== TEX10 Testis-expressed protein 10, Homo sapiens [Q9NXF1] (entries 1 to 238 of 716) ==

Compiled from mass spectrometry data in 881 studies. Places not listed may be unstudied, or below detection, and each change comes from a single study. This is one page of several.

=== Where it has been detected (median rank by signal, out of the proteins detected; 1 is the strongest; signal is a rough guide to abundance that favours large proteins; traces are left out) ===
Burkitt lymphoma tumor; no. 440 of 4900 (1 study)
giant cell tumor of bone cells; no. 540 of 7000 (1 study)
KYSE-270 cells; no. 610 of 8300 (1 study)
D283 Med cells; no. 730 of 9600 (1 study)
osteosarcoma cells; no. 690 of 7100 (1 study)
stem cell-derived cerebral organoids; no. 720 of 5600 (1 study)
iPSC-derived neural cells; no. 880 of 8300 (1 study)
iPSC-derived cardiac cells; no. 840 of 6800 (1 study)
RH36 cells; no. 660 of 4300 (1 study)
NCI-H929 cells; no. 1000 of 8500 (1 study)
prostate tumor orthograft (Homo sapiens with Mus musculus); no. 600 of 3000 (1 study)
HBLAK cells; no. 550 of 2400 (1 study)
MCF7-TR cells; no. 620 of 3100 (1 study)
A549 cells (Homo sapiens with Human adenovirus C serotype 5); no. 840 of 5600 (1 study)
Flp-In T-REx 293 cells; no. 1000 of 8300 (1 study)
JJN-3 cells; no. 1100 of 8400 (1 study)
OCI-Ly1 cells; no. 1100 of 7900 (1 study)
KCNR cells; no. 1100 of 8700 (1 study)
cultured cancer cells; no. 1100 of 8300 (1 study)
HEK293T cells (Homo sapiens with Severe acute respiratory syndrome coronavirus 2); no. 900 of 5200 (1 study)
MEL202 R625G-DEG cells; no. 1200 of 7900 (1 study)
MUTZ-3 cells; no. 850 of 4200 (1 study)
hESC-derived organoids; no. 1100 of 7200 (1 study)
MAST109 cells; no. 1200 of 8700 (1 study)
pancreatic cancer cells; no. 1100 of 6300 (3 studies, 1000 to 2300)
MO3.13 cells; no. 660 of 2400 (2 studies, 360 to 970)
Mast97 cells; no. 1300 of 8700 (1 study)
cultured breast cell line; no. 1100 of 6900 (1 study)
iPS cells; no. 800 of 3400 (5 studies, 650 to 1800)
293T cells (Homo sapiens with Severe acute respiratory syndrome coronavirus 2); no. 1200 of 7600 (1 study)
TIG-3 cells; no. 1100 of 6700 (1 study)
lentoid bodies; no. 1300 of 8700 (1 study)
naive pluripotent stem cells; no. 940 of 4300 (1 study)
CD4+ T cells; no. 1300 of 7700 (3 studies, 890 to 2600)
143B cells; no. 970 of 4500 (1 study)
osteoblasts; no. 1200 of 7100 (1 study)
Ewing sarcoma xenograft tumors (Homo sapiens with Mus musculus); no. 1100 of 5600 (1 study)
N/TERT-1 keratinocytes; no. 1200 of 6900 (1 study)
tumor pericytes; no. 1100 of 5600 (1 study)
Huh7 cells (Homo sapiens with Severe acute respiratory syndrome coronavirus 2); no. 1300 of 7600 (1 study)
PSN1 cells; no. 1400 of 8900 (1 study)
embryonic stem cells; no. 1300 of 7100 (6 studies, 480 to 2700)
BT-20 cells; no. 1400 of 8100 (1 study)
SK-N-BE(2) cells (Homo sapiens with Human alphaherpesvirus 3); no. 1100 of 5600 (1 study)
induced pluripotent stem cells; no. 1300 of 7000 (20 studies, middle half 920 to 1600)
MDA-MB-231-LM2 cells; no. 1200 of 5600 (1 study)
SK-BR-3 cells; no. 1200 of 5600 (1 study)
SU.86.86 cells; no. 1400 of 7900 (1 study)
bone marrow mesenchymal stem cells; no. 1200 of 5500 (2 studies, 900 to 1500)
SNU-C5 cells (Homo sapiens with Escherichia coli); no. 1500 of 9100 (1 study)
fibroblasts (Homo sapiens with Human betaherpesvirus 5); no. 1400 of 6900 (1 study)
ACH-3P cells; no. 850 of 2600 (1 study)
Huh7 cells (Homo sapiens with MERS coronavirus); no. 1400 of 6900 (1 study)
iPSC-derived endothelial cells; no. 1400 of 6700 (1 study)
iPSC-derived neuronal cells; no. 1500 of 7600 (1 study)
1321N1 cells; no. 1800 of 11000 (1 study)
iPSC-derived neurons; no. 1400 of 6800 (6 studies, 850 to 2700)
JeKo-1 cells; no. 1300 of 5500 (1 study)
HT-1080 cells; no. 1200 of 5000 (5 studies, 980 to 2500)
A549 cells (Homo sapiens with Influenza A virus); no. 1500 of 7100 (4 studies, 1200 to 1800)
A549 cells (Homo sapiens with Influenza B virus); no. 1300 of 5300 (1 study)
dermal microvascular endothelial cells; no. 1500 of 6700 (2 studies, 1300 to 1600)
T-REx-293 cells; no. 1500 of 7100 (2 studies, 1300 to 1700)
NALM-6 cells; no. 1600 of 8100 (1 study)
OV231 cells; no. 1500 of 7200 (1 study)
HAP1 cells; no. 1500 of 7000 (12 studies, middle half 1200 to 2100)
peripheral blood AML blasts; no. 1400 of 5500 (1 study)
ChiPS4 cells; no. 1100 of 3900 (1 study)
diffuse intrinsic pontine glioma cells; no. 930 of 2600 (1 study)
kidney tubular epithelial cells; no. 1800 of 9200 (1 study)
293T cells; no. 1400 of 5400 (2 studies, 1300 to 1500)
testis; no. 1400 of 5700 (1 study)
peripheral blood leukemia cells; no. 1400 of 5600 (3 studies)
NCI-H660 cells; no. 1800 of 9500 (1 study)
proximal tubular epithelial cells; no. 1500 of 6400 (1 study)
NT2-D1 cells; no. 1300 of 4800 (1 study)
BxPC-3 cells; no. 1100 of 3400 (2 studies)
TEX cells; no. 1600 of 6800 (1 study)
NB1 cells; no. 1800 of 8300 (2 studies, 1100 to 2400)
SNU-C5 cells; no. 1700 of 8000 (1 study)
AML blasts; no. 1500 of 5800 (2 studies, 1200 to 1700)
RD cells; no. 1700 of 7700 (2 studies, 970 to 2400)
SEM cells; no. 1700 of 8100 (1 study)
organotypic epidermis; no. 1600 of 6700 (1 study)
T24 cells; no. 1500 of 5700 (3 studies, 1300 to 3200)
RKO cells; no. 1500 of 5900 (7 studies, 1300 to 1900)
trophectoderm-like cells; no. 1800 of 8600 (1 study)
RS4;11 cells; no. 1500 of 5800 (1 study)
A375R cells; no. 1500 of 5600 (1 study)
low-grade serous ovarian cancer cells; no. 1100 of 3400 (1 study)
KBM-7 cells; no. 1700 of 7500 (1 study)
Huh7 cells (Homo sapiens with SARS coronavirus); no. 1600 of 6500 (1 study)
C-28/I2 cells; no. 1200 of 3800 (1 study)
liver sinusoidal endothelial cells; no. 1700 of 6800 (1 study)
hepatic stellate cells; no. 1600 of 6400 (1 study)
HL-60 cells; no. 1500 of 5500 (4 studies, 1200 to 2600)
LUHMES cells; no. 1400 of 4700 (2 studies, 1100 to 1600)
A2780 cells; no. 1700 of 7300 (3 studies, 680 to 2200)
A375 cells; no. 1600 of 6000 (13 studies, middle half 1400 to 2100)
MDA-MB-435 cells; no. 910 of 2000 (1 study)
embryoid bodies; no. 1700 of 7200 (1 study)
skin tumor; no. 1600 of 6500 (1 study)
MIA PaCa-2 cells; no. 1500 of 5600 (10 studies, middle half 1100 to 2000)
BLM cells; no. 1800 of 7700 (1 study)
OECM-1 cells; no. 1700 of 6700 (1 study)
myospheres; no. 1000 of 2500 (1 study)
iPSC-derived cardioids; no. 1400 of 4600 (1 study)
HepAD38 cells; no. 1400 of 4400 (1 study)
1BR3-hTERT cells; no. 1800 of 7400 (1 study)
induced neurons; no. 1800 of 7600 (3 studies, 1000 to 2200)
bladder cancer cell lines; no. 1500 of 4900 (1 study)
iPSC-derived astrocytes; no. 1700 of 6800 (4 studies, 660 to 3500)
T-ALL cells; no. 1400 of 4800 (2 studies, 1100 to 1800)
HEL92.1.7 cells; no. 1600 of 5800 (1 study)
fibroblasts; no. 1800 of 7200 (2 studies, 1700 to 1900)
gastric cancer cell lines; no. 1800 of 7500 (1 study)
imBMEP-A cells; no. 1300 of 3500 (1 study)
urothelial tumoroids; no. 1300 of 3800 (1 study)
ovarian clear cell carcinoma cells; no. 1700 of 6100 (1 study)
cerebral organoids; no. 1800 of 6800 (5 studies, 1500 to 3000)
LNCaP cells; no. 1700 of 6100 (6 studies, 1300 to 2500)
patient-derived tumoroids; no. 1800 of 6600 (1 study)
HEK293T cells; no. 1700 of 5600 (38 studies, middle half 1200 to 2100)
neural progenitor cells; no. 1800 of 6500 (4 studies, 1400 to 3400)
HFF-1 cells (Homo sapiens with Human betaherpesvirus 5); no. 1600 of 5100 (1 study)
NT2 cells; no. 1700 of 6100 (2 studies, 1100 to 2400)
SK-MEL-147 cells; no. 2000 of 8000 (1 study)
lung microvascular endothelial cells; no. 1500 of 4600 (1 study)
differentiated neural progenitor cells; no. 1700 of 5900 (1 study)
HSMM-C3 cells; no. 1400 of 4100 (1 study)
lung; no. 2200 of 9800 (2 studies, 2100 to 2400)
OE33 cells; no. 1500 of 4600 (2 studies, 1500 to 1600)
SUIT-2.028 cells; no. 950 of 1700 (1 study)
iPSC-derived myoblasts; no. 1700 of 5700 (1 study)
SD-1 cells; no. 1800 of 5700 (1 study)
BT-549 cells; no. 2000 of 7000 (3 studies, 1400 to 2100)
ovarian tumor; no. 2000 of 7300 (3 studies, 1400 to 2300)
OMM2.3 cells; no. 1300 of 3300 (1 study)
A673 cells; no. 1800 of 5900 (2 studies, 1200 to 2400)
pancreatic stellate cells; no. 1500 of 4200 (1 study)
HEK293 cells; no. 1800 of 6100 (41 studies, middle half 1600 to 2200)
iPSC-derived cardiomyocytes; no. 1900 of 6200 (5 studies, 1400 to 2800)
MCF10A cells; no. 1900 of 6800 (6 studies, 940 to 3400)
SH-SY5Y cells; no. 2000 of 7500 (13 studies, middle half 1800 to 2400)
A-498 cells; no. 2000 of 7400 (1 study)
KM12L4a cells; no. 1800 of 5600 (1 study)
HCCLM3 cells; no. 1800 of 5800 (1 study)
LM3 cells; no. 1700 of 5300 (1 study)
pelvis bone marrow; no. 1800 of 5500 (1 study)
telencephalic organoids; no. 1800 of 5900 (1 study)
22Rv1 cells; no. 1900 of 6000 (5 studies, 1600 to 2200)
SaOS-2 cells; no. 1800 of 5400 (2 studies, 1500 to 2100)
MCF7 and T47D cells; no. 2100 of 7400 (1 study)
cervical squamous cell carcinoma cells; no. 1900 of 6300 (1 study)
MRC-5 cells (Homo sapiens with Simian adenovirus Y25 with Severe acute respiratory syndrome coronavirus 2); no. 1900 of 5900 (1 study)
LS180 cells; no. 2500 of 11000 (1 study)
A549 cells (Homo sapiens with Simian adenovirus Y25 with Severe acute respiratory syndrome coronavirus 2); no. 2000 of 6400 (1 study)
MEG-01 cells; no. 2100 of 7300 (2 studies, 2000 to 2200)
lymphoblastoid cells; no. 1500 of 3600 (2 studies, 1300 to 1700)
KM12 cells; no. 1800 of 5500 (2 studies, 1400 to 2300)
SK-MEL-28 cells; no. 2100 of 7000 (2 studies, 1700 to 2400)
Caco-2 cells; no. 1800 of 5200 (5 studies, 390 to 2400)
HMC3 cells; no. 2200 of 8100 (2 studies, 1800 to 2600)
HFFF2 cells (Homo sapiens with Human betaherpesvirus 5); no. 2000 of 6800 (1 study)
iPSC-derived podocytes; no. 1400 of 3400 (1 study)
VM-Cub-1 cells; no. 1200 of 2400 (1 study)
HPAC cells; no. 1900 of 6100 (1 study)
OVCAR-3 cells; no. 2300 of 8700 (2 studies, 1600 to 3000)
pluripotent stem cells; no. 1900 of 5600 (1 study)
neurons; no. 1900 of 5800 (1 study)
iPSC-derived astrocytes (Homo sapiens with JC polyomavirus); no. 2200 of 7600 (1 study)
MDA-MB-468 cells; no. 1900 of 5600 (5 studies, 820 to 2200)
U2OS cells; no. 1800 of 5200 (18 studies, middle half 1400 to 2400)
endometrium; no. 1600 of 4000 (1 study)
Huh7 cells; no. 2200 of 7400 (9 studies, middle half 1800 to 2400)
colorectal cancer organoids; no. 2000 of 6200 (3 studies, 1500 to 2300)
HaCaT cells; no. 2100 of 7100 (4 studies, 1300 to 2800)
neural stem cells; no. 2300 of 8400 (2 studies, 2100 to 2500)
mobilized peripheral blood CD34+ cells; no. 2300 of 8300 (1 study)
WaGa cells (Homo sapiens with Merkel cell polyomavirus); no. 1600 of 4200 (1 study)
HFFF-TERT fibroblasts; no. 2100 of 6900 (2 studies, 1700 to 2500)
PEO1 cells; no. 2000 of 6300 (1 study)
cortical plate; no. 1300 of 2600 (1 study)
medulloblastoma tumor; no. 2300 of 8300 (1 study)
HMy2.C1R cells; no. 2300 of 7700 (1 study)
SNU-423 cells; no. 2100 of 6600 (1 study)
NBL-S cells; no. 1600 of 3900 (1 study)
Kasumi-1 cells; no. 1900 of 5200 (2 studies, 1800 to 1900)
BE(2)-C cells; no. 1900 of 5400 (2 studies, 1600 to 2200)
urothelial tumor cells; no. 1600 of 3700 (1 study)
acute myeloid leukemia cells; no. 1700 of 4300 (1 study)
Merkel cell carcinoma xenograft tumor (Homo sapiens with Mus musculus); no. 2700 of 11000 (1 study)
A549 cells; no. 2100 of 6500 (22 studies, middle half 1700 to 2500)
ML-2 cells; no. 2000 of 5800 (1 study)
K562 cells; no. 2200 of 6900 (17 studies, middle half 1900 to 2500)
valve interstitial cells; no. 2300 of 7600 (1 study)
vertebra bone marrow; no. 1900 of 5400 (1 study)
H4 neuroglioma cells; no. 1500 of 3500 (1 study)
double-positive cells; no. 2000 of 5800 (1 study)
Expi293F cells; no. 1500 of 3400 (1 study)
SET-2 cells; no. 2000 of 5900 (1 study)
iPSC-derived macrophages; no. 2500 of 9100 (1 study)
EA.hy926 cells; no. 2300 of 7900 (2 studies, 1400 to 3300)
HFFF-TERT fibroblasts (Homo sapiens with Vaccinia virus); no. 2200 of 6900 (2 studies, 1900 to 2600)
SF188 cells; no. 1400 of 2800 (1 study)
U-87 MG cells; no. 1900 of 5200 (4 studies, 320 to 3000)
MKL-1 cells (Homo sapiens with Merkel cell polyomavirus); no. 1700 of 3900 (1 study)
UM-UC-3 cells; no. 1700 of 4100 (2 studies)
blastocyst; no. 2000 of 5800 (1 study)
Ramos cells; no. 2000 of 5500 (4 studies, 520 to 2600)
prostate cancer cells; no. 2500 of 8400 (2 studies, 1900 to 3000)
peripheral blood mononuclear cells; no. 2100 of 6100 (4 studies, 1700 to 4000)
OCI-AML5 cells; no. 2100 of 5900 (1 study)
UT-7 cells; no. 2100 of 5900 (1 study)
medulloblastoma; no. 2400 of 7700 (2 studies, 2300 to 2500)
NCI-H1975 cells; no. 2000 of 5500 (2 studies, 1900 to 2100)
leukemic stem/progenitor cells; no. 2400 of 7800 (1 study)
Huh1 cells; no. 2100 of 5900 (2 studies, 1100 to 3000)
SCC-25 cells; no. 1600 of 3300 (1 study)
CD34+ bone marrow cells; no. 1700 of 4100 (1 study)
COR-L24 cells; no. 2500 of 8500 (1 study)
lymphoma cell lines; no. 2600 of 9100 (1 study)
A1847 cells; no. 1800 of 4400 (1 study)
MCF-7 cells; no. 2100 of 5900 (22 studies, middle half 1900 to 2500)
HCC827 cells; no. 1800 of 4500 (2 studies, 500 to 3200)
MOLM-13 cells; no. 2400 of 7600 (2 studies, 2200 to 2600)
CD8+ T cells; no. 1400 of 2600 (1 study)
AML cells; no. 2100 of 5800 (4 studies, 910 to 4100)
hTERT RPE-1 cells; no. 2400 of 7800 (2 studies, 1700 to 3200)
Hep3B2.1-7 cells; no. 2200 of 6600 (1 study)
SNU-387 cells; no. 2200 of 6300 (2 studies, 740 to 3600)
Calu-3 cells (Homo sapiens with Severe acute respiratory syndrome coronavirus 2); no. 2400 of 7400 (4 studies, 2100 to 3000)
SIG-M5 cells; no. 2100 of 5800 (1 study)
PLB-985 cells; no. 2100 of 5900 (1 study)
PeTa cells; no. 1700 of 3700 (1 study)
LS1034 cells; no. 2500 of 7900 (1 study)
trophoblast stem cells; no. 2000 of 5200 (2 studies, 1600 to 2500)
SK-N-BE(2) cells; no. 2300 of 6600 (2 studies, 1200 to 3400)